# Mus musculus Mtus2 – Microtubule-associated tumor suppressor candidate 2 homolog [Q3UHD3]

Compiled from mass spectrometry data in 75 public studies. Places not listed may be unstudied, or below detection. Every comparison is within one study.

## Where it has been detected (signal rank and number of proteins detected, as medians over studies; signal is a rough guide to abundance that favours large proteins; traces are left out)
  J774A.1 cells: rank 160 of 380 (1 study)
  J774A.1 cells (Mus musculus with Mycobacterium smegmatis): rank 170 of 390 (1 study)
  Hepa 1-6 cells: rank 1000 of 7800 (1 study)
  left atrium: rank 1500 of 5500 (1 study)
  retina: rank 1800 of 7300 (3 studies, 1100 to 3100)
  right atrium: rank 1600 of 5500 (1 study)
  heart left ventricle: rank 2000 of 5000 (3 studies, 1700 to 2400)
  olfactory bulb: rank 2100 of 5200 (2 studies, 720 to 3400)
  right ventricle: rank 2100 of 4900 (3 studies, 1100 to 2400)
  cerebral cortex: rank 2400 of 6700 (4 studies, 1200 to 4700)
  cardiomyocytes: rank 2400 of 5800 (2 studies, 1700 to 3200)
  striatum: rank 2900 of 7700 (2 studies, 2300 to 3500)
  cortical neurons: rank 3000 of 8600 (1 study)
  left ventricle: rank 2300 of 4900 (4 studies, 1300 to 3400)
  heart: rank 2500 of 4700 (19 studies, middle half 2200 to 2900)
  cerebellum: rank 3000 of 6600 (3 studies, 2600 to 3800)
  cortical GFP-negative cells: rank 3000 of 4700 (1 study)
  prefrontal cortex: rank 3600 of 6300 (2 studies, 3100 to 4100)
  thoracic aorta: rank 4000 of 7900 (1 study)
  brain: rank 3800 of 6900 (11 studies, middle half 2800 to 4200)
  hippocampus: rank 3700 of 6000 (9 studies, middle half 3000 to 3900)
  kidney: rank 4400 of 8200 (2 studies, 2700 to 6000)
  thalamus: rank 4600 of 8800 (1 study)
  cardiac outflow tract: rank 4300 of 6200 (1 study)
  spinal cord: rank 4500 of 6900 (1 study)
  liver: rank 5700 of 11000 (1 study)
  primary neurons: rank 5400 of 9200 (1 study)

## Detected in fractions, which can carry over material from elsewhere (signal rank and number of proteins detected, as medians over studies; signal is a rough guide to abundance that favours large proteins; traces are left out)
  heart, membranes: rank 1100 of 4900 (1 study)
  cerebral cortex, synaptoneurosomes: rank 1800 of 8600 (1 study)

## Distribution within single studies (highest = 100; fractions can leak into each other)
  left atrium 100, right atrium 93, right ventricle 52, left ventricle 39
  brain 100, liver 43, kidney 37
  kidney 100, heart 49, brain 16

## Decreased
  heart tissue of mice | heterozygous Chchd10 mutant knock-in vs wild type | 1.6x (n=4)
  oocyte-like cells (mini-oocytes) induced in culture from mouse embryonic stem cells vs fully grown oocytes collected from ovaries of mice | 8F mini-oocytes (day 21) vs in vivo fully grown oocytes | quantified only in In vivo oocytes (n=3)

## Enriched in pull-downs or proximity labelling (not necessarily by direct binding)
  streptavidin pull-downs from somatosensory cortex of Sim1-Cre mice (layer 5 PT neurons) | PSD-targeted TurboID vs no TurboID | quantified only in Sim1 PSD (n=2)

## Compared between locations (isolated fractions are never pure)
  Mus musculus | kidney vs brain | 2.7x lower (n=2)
  heart tissue of mice | left atrium vs left ventricle | 2.2x higher (n=3)
  Mus musculus | liver vs brain | 2.3x lower (n=2)
  heart tissue of mice | right atrium vs right ventricle | 1.7x higher (n=3)

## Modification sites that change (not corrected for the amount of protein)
  S109 phosphorylation (Q3UHD3): cortex of 4-6 week-old mice | TrkC D240A;D242A knock-in vs wild type | 1.4x higher (n=4)
  S1286 phosphorylation (Q3UHD3): hearts of 15-week-old male FVB mice | ErbB2 knock-in with ERRα knockout vs wild type | 3.2x higher (n=5)
  S1286 phosphorylation (Q3UHD3): left ventricle tissue of adult mice | enalapril and metoprolol vs saline, in sham-operated mice | 3.2x lower (n=6)
  S1286 phosphorylation (Q3UHD3): hippocampus of adult male C57BL/6N mice | pilocarpine-induced status epilepticus vs mock treatment, both 24 h after, diazepam given to both | 1.4x lower (n=4)
  S1343 phosphorylation (Q3UHD3): cultured hippocampal neurons from mouse embryos (DIV21) | high KCl (56 mM, 5 min) vs low KCl (5.6 mM, 5 min) | 2.2x lower (n=4)
  S1344 phosphorylation (Q3UHD3): cultured hippocampal neurons from mouse embryos (DIV21) | high KCl (56 mM, 5 min) vs low KCl (5.6 mM, 5 min) | 3x lower (n=4)
  S938 phosphorylation (Q3UHD3): hippocampus of adult male C57BL/6N mice | pilocarpine-induced status epilepticus vs mock treatment, both 4 h after, diazepam given to both | 1.3x lower (n=4)
  S938 phosphorylation (Q3UHD3): hippocampus of adult male C57BL/6N mice | pilocarpine-induced status epilepticus vs mock treatment, both 24 h after, diazepam given to both | 1.3x lower (n=4)